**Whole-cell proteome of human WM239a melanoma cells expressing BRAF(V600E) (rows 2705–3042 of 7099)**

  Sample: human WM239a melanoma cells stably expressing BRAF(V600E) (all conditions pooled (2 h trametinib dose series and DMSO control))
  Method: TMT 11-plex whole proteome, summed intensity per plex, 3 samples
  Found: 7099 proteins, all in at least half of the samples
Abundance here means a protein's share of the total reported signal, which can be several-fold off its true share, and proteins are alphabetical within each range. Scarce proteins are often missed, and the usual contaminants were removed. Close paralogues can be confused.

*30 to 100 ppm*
  AARSD1 [Q9BTE6]
  AASS [Q9UDR5]
  ADGRE5 [P48960]
  ADPRS [Q9NX46]
  AGMO [Q6ZNB7]
  AIDA [Q96BJ3]
  AK4 [P27144]
  ARHGEF11 [O15085]
  ATP6V0C [P27449]
  ATRX [P46100]
  BOD1L1 [Q8NFC6]
  C19orf53 [Q9UNZ5]
  CAPN5 [O15484]
  CARS2 [Q9HA77]
  CC2D1A [Q6P1N0]
  CCZ1/CCZ1B [P86791]
  CHD1L [Q86WJ1]
  CHLSN [Q9BRJ6]
  CHML [P26374]
  CHMP3 [Q9Y3E7]
  CNOT9 [Q92600]
  DCUN1D5 [Q9BTE7]
  DHRS4 [Q9BTZ2]
  DIAPH2 [O60879]
  DNAJC5 [Q9H3Z4]
  DNTTIP2 [Q5QJE6]
  DOHH [Q9BU89]
  EPDR1 [Q9UM22]
  ERCC3 [P19447]
  EXOC5 [O00471]
  EXOC7 [Q9UPT5]
  GNG5 [P63218]
  GPATCH4 [Q5T3I0]
  GTF3C3 [Q9Y5Q9]
  HS1BP3 [Q53T59]
  IGBP1 [P78318]
  ITGA6 [P23229]
  ITM2C [Q9NQX7]
  KLC2 [Q9H0B6]
  KPNA3 [O00505]
  LSS [P48449]
  METTL13 [Q8N6R0]
  MGAT5 [Q09328]
  MITF [O75030]
  MON2 [Q7Z3U7]
  MRPL2 [Q5T653]
  MRPS35 [P82673]
  MSRA [Q9UJ68]
  MTCL2 [O94964]
  NDUFA7 [O95182]
  NDUFB9 [Q9Y6M9]
  NELFB [Q8WX92]
  NENF [Q9UMX5]
  NLE1 [Q9NVX2]
  NOP53 [Q9NZM5]
  NUDT9 [Q9BW91]
  OAS3 [Q9Y6K5]
  OXA1L [Q15070]
  PCID2 [Q5JVF3]
  PHAX [Q9H814]
  PIGT [Q969N2]
  PIK3C2A [O00443]
  PKN1 [Q16512]
  PNKP [Q96T60]
  PSMG1 [O95456]
  PYM1 [Q9BRP8]
  RACGAP1 [Q9H0H5]
  RBBP6 [Q7Z6E9]
  RELA [Q04206]
  SCAF8 [Q9UPN6]
  SHROOM4 [Q9ULL8]
  SLC25A22 [Q9H936]
  SMARCD2 [Q92925]
  SNTB2 [Q13425]
  SNX27 [Q96L92]
  SPG21 [Q9NZD8]
  STK26 [Q9P289]
  STK39 [Q9UEW8]
  STXBP2 [Q15833]
  SVIL [O95425]
  SYNM [O15061]
  TELO2 [Q9Y4R8]
  THOC1 [Q96FV9]
  TIMELESS [Q9UNS1]
  TIMM10 [P62072]
  TMF1 [P82094]
  TUBG1 [P23258]
  UHRF1 [Q96T88]
  UQCC2 [Q9BRT2]
  USP48 [Q86UV5]
  UTP11 [Q9Y3A2]
  VIRMA [Q69YN4]
  VPS18 [Q9P253]
  VPS33A [Q96AX1]
  VPS45 [Q9NRW7]
  VPS50 [Q96JG6]
  VPS53 [Q5VIR6]
  WDR74 [Q6RFH5]
  WLS [Q5T9L3]
  XPO4 [Q9C0E2]
  ZMYND8 [Q9ULU4]

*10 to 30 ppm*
  AAAS [Q9NRG9]
  ABCC5 [O15440]
  ABHD11 [Q8NFV4]
  ABHD12 [Q8N2K0]
  ABR [Q12979]
  ACAP2 [Q15057]
  ADNP [Q9H2P0]
  AGL [P35573]
  AKAP8 [O43823]
  ANKHD1 [Q8IWZ3]
  AP2S1 [P53680]
  APPL1 [Q9UKG1]
  APPL2 [Q8NEU8]
  ARFGAP1 [Q8N6T3]
  ARFGAP3 [Q9NP61]
  ARHGAP17 [Q68EM7]
  ARHGEF40 [Q8TER5]
  ARIH2 [O95376]
  ARL3 [P36405]
  ARMC10 [Q8N2F6]
  ARRB1 [P49407]
  ASCC2 [Q9H1I8]
  ATP5MK [Q96IX5]
  ATP6V0A2 [Q9Y487]
  B3GAT3 [O94766]
  C5orf22 [Q49AR2]
  CABP7 [Q86V35]
  CASKIN2 [Q8WXE0]
  CBL [P22681]
  CBX1 [P83916]
  CCDC134 [Q9H6E4]
  CCDC6 [Q16204]
  CCND1 [P24385]
  CDC27 [P30260]
  CDC40 [O60508]
  CENPB [P07199]
  CHMP7 [Q8WUX9]
  CHTOP [Q9Y3Y2]
  CMSS1 [Q9BQ75]
  CNOT3 [O75175]
  COA6 [Q5JTJ3]
  COASY [Q13057]
  COG2 [Q14746]
  COL4A2 [P08572]
  COX7A2L [O14548]
  CPD [O75976]
  CREB1 [P16220]
  CREBBP [Q92793]
  CT45A10/CT45A2/CT45A9/… [P0DMU9]
  CTCF [P49711]
  CYB5A [P00167]
  CYP20A1 [Q6UW02]
  DCAF1 [Q9Y4B6]
  DDX20 [Q9UHI6]
  DFFA [O00273]
  DHODH [Q02127]
  DHPS [P49366]
  DIP2B [Q9P265]
  DLG1 [Q12959]
  DNAJB6 [O75190]
  DNAJC9 [Q8WXX5]
  ECI2 [O75521]
  EIF2D [P41214]
  ELP3 [Q9H9T3]
  EMC3 [Q9P0I2]
  ERCC2 [P18074]
  ERI3 [O43414]
  EXOSC3 [Q9NQT5]
  EXOSC8 [Q96B26]
  EXOSC9 [Q06265]
  FGD4 [Q96M96]
  FKBP14 [Q9NWM8]
  FRMD4A [Q9P2Q2]
  FRYL [O94915]
  FUCA2 [Q9BTY2]
  FYCO1 [Q9BQS8]
  GABARAP [O95166]
  GABARAPL2 [P60520]
  GABPA [Q06546]
  GCDH [Q92947]
  GDAP1 [Q8TB36]
  GLYR1 [Q49A26]
  GM2A [P17900]
  GNPTAB [Q3T906]
  GOLM1 [Q8NBJ4]
  GPC1 [P35052]
  GUSB [P08236]
  H1-10 [Q92522]
  HAGH [Q16775]
  HDHD2 [Q9H0R4]
  HEATR5B [Q9P2D3]
  HEXIM1 [O94992]
  HLA-A [P04439]
  HSPG2 [P98160]
  IL1RAP [Q9NPH3]
  IMP3 [Q9NV31]
  INTS1 [Q8N201]
  IWS1 [Q96ST2]
  KBTBD6 [Q86V97]
  KIF11 [P52732]
  KIF21A [Q7Z4S6]
  KIF2C [Q99661]
  KIRREL1 [Q96J84]
  LCLAT1 [Q6UWP7]
  LCP1 [P13796]
  LEMD2 [Q8NC56]
  LTN1 [O94822]
  MALT1 [Q9UDY8]
  MAP1LC3B2/MAP1LC3B/MAP1LC3A [A6NCE7]
  MAPK14 [Q16539]
  MBLAC2 [Q68D91]
  MELTF [P08582]
  MFAP1 [P55081]
  MFF [Q9GZY8]
  MGAT1 [P26572]
  MGME1 [Q9BQP7]
  MPG [P29372]
  MRPL22 [Q9NWU5]
  MRPL24 [Q96A35]
  MRPL38 [Q96DV4]
  MRPL40 [Q9NQ50]
  MRPL41 [Q8IXM3]
  MRPL58 [Q14197]
  MRPS6 [P82932]
  MSTO1 [Q9BUK6]
  MT-ATP6 [P00846]
  MTCH1 [Q9NZJ7]
  MTX1 [Q13505]
  MYCBP [Q99417]
  MYCBP2 [O75592]
  MYO1E [Q12965]
  NCDN [Q9UBB6]
  NCOA5 [Q9HCD5]
  NCOR2 [Q9Y618]
  NDUFB3 [O43676]
  NDUFB6 [O95139]
  NEDD1 [Q8NHV4]
  NHLRC2 [Q8NBF2]
  NIPSNAP1 [Q9BPW8]
  NNMT [P40261]
  NUDCD3 [Q8IVD9]
  NUP58 [Q9BVL2]
  OGA [O60502]
  OS9 [Q13438]
  OSGEPL1 [Q9H4B0]
  OSTF1 [Q92882]
  PELP1 [Q8IZL8]
  PI4K2A [Q9BTU6]
  PIK3C3 [Q8NEB9]
  PIK3R1 [P27986]
  PLEKHO2 [Q8TD55]
  PLOD2 [O00469]
  PNPO [Q9NVS9]
  PPIG [Q13427]
  PPP1R10 [Q96QC0]
  PPP1R2/PPP1R2B [P41236]
  PQBP1 [O60828]
  PRPSAP1 [Q14558]
  PSMB8 [P28062]
  PSMF1 [Q92530]
  PTGR3 [Q8N4Q0]
  QRICH1 [Q2TAL8]
  QSOX2 [Q6ZRP7]
  QTRT1 [Q9BXR0]
  RAB12 [Q6IQ22]
  RAB38 [P57729]
  RABL6 [Q3YEC7]
  RAD21 [O60216]
  RAPGEF6 [Q8TEU7]
  RASA1 [P20936]
  RBBP4 [Q09028]
  REPS1 [Q96D71]
  RIGI [O95786]
  RPE [Q96AT9]
  RPL26L1 [Q9UNX3]
  RPS6KA1 [Q15418]
  RWDD1 [Q9H446]
  SCAMP1 [O15126]
  SCYL2 [Q6P3W7]
  SEC14L2 [O76054]
  SELENOH [Q8IZQ5]
  SF3B4 [Q15427]
  SF3B5 [Q9BWJ5]
  SHCBP1 [Q8NEM2]
  SHTN1 [A0MZ66]
  SIRPA/SIRPB1 [P78324]
  SLC2A1 [P11166]
  SMAD5/SMAD1 [Q99717]
  SMAP1 [Q8IYB5]
  SMN1 [Q16637]
  SMPD4 [Q9NXE4]
  SPAG5 [Q96R06]
  SPR [P35270]
  SPTLC2 [O15270]
  SRA1 [Q9HD15]
  SRPK2 [P78362]
  ST3GAL4 [Q11206]
  STAT2 [P52630]
  STIM1 [Q13586]
  STK4 [Q13043]
  STRIP1 [Q5VSL9]
  STRN3 [Q13033]
  TASOR [Q9UK61]
  TBC1D10A [Q9BXI6]
  THOC3 [Q96J01]
  TIMM21 [Q9BVV7]
  TK1 [P04183]
  TMED8 [Q6PL24]
  TMEM87A [Q8NBN3]
  TMX4 [Q9H1E5]
  TNRC6B [Q9UPQ9]
  TOLLIP [Q9H0E2]
  TOR1AIP2 [Q8NFQ8]
  TRIR [Q9BQ61]
  TRMT1L [Q7Z2T5]
  TSPO [P30536]
  TTC19 [Q6DKK2]
  TTC4 [O95801]
  UBA5 [Q9GZZ9]
  UBE2G1 [P62253]
  UBE2Q1 [Q7Z7E8]
  UGT8 [Q16880]
  URM1 [Q9BTM9]
  USP25 [Q9UHP3]
  USP4 [Q13107]
  VARS2 [Q5ST30]
  VPS16 [Q9H269]
  VPS28 [Q9UK41]
  WARS2 [Q9UGM6]
  WDR44 [Q5JSH3]
  WDR46 [O15213]
  WWC2 [Q6AWC2]
  WWTR1 [Q9GZV5]
  YAP1 [P46937]
  YIPF5 [Q969M3]
  ZCCHC17 [Q9NP64]
  ZNF598 [Q86UK7]